## I79_021716 (40S ribosomal protein S3), Cricetulus griseus

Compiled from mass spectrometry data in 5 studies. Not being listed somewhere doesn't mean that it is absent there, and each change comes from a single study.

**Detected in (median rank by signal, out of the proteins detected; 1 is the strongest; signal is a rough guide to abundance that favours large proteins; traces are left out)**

CHO-K1GS cells	no. 88 of 4700 (1 study)
CHO-K1 cells	no. 230 of 4400 (3 studies, 51 to 580)

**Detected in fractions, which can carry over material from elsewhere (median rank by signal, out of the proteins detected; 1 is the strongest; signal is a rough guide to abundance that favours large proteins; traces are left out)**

CHO cells, subcellular fractions pooled	no. 220 of 4600 (1 study)
CHO cells, culture medium	no. 280 of 1400 (1 study)